# Caenorhabditis elegans C08F8.9, Uncharacterized protein [Q7YX96]

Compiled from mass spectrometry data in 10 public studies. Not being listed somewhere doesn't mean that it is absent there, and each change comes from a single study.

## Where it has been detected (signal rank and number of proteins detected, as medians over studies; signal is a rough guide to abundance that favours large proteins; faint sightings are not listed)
• gonad — no. 700 of 2500 (1 study)
• whole body — no. 1100 of 5100 (4 studies, 370 to 2100)
• intestine — no. 970 of 2100 (1 study)
• larva — no. 2100 of 3300 (1 study)
• whole animal — no. 2800 of 5500 (2 studies, 2600 to 3000)

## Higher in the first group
• adult day 5 vs adult day 1 [single whole adult Caenorhabditis elegans worms]: 1.7-fold (n=11)

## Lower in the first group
• mobility class C vs mobility class B [single whole aged Caenorhabditis elegans worms]: 1.8-fold (n=10)
• UV-B (60 mJ/cm2, 6 h) vs mock treatment [whole L1 larvae of Caenorhabditis elegans (wild type N2)]: 1.6-fold (n=5)
• UV-B (60 mJ/cm2, 6 h) vs mock treatment [whole L1 larvae of Caenorhabditis elegans lin-52(n771) mutants]: 1.9-fold (n=5)